**SCARB1 Scavenger receptor class B member 1 in Canis lupus**

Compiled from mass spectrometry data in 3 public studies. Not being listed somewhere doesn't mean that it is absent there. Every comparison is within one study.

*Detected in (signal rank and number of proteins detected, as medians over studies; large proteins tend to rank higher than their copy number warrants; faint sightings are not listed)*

endothelial colony-forming cells  rank 4200 of 7200 (1 study)

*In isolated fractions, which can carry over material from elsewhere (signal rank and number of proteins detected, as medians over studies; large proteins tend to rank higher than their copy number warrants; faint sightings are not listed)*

dog uterine stromal cells, extracellular vesicles  rank 420 of 2200 (1 study)

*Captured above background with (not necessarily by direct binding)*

claudin 11 pull-down vs GFP alone — anti-GFP pull-downs from MDCK-C7 cells expressing tagged human claudins or GFP — quantified only in Claudin 11 (n=4)
claudin 14 pull-down vs GFP alone — anti-GFP pull-downs from MDCK-C7 cells expressing tagged human claudins or GFP — quantified only in Claudin 14 (n=4)
claudin 5 pull-down vs GFP alone — anti-GFP pull-downs from MDCK-C7 cells expressing tagged human claudins or GFP — quantified only in Claudin 5 (n=4)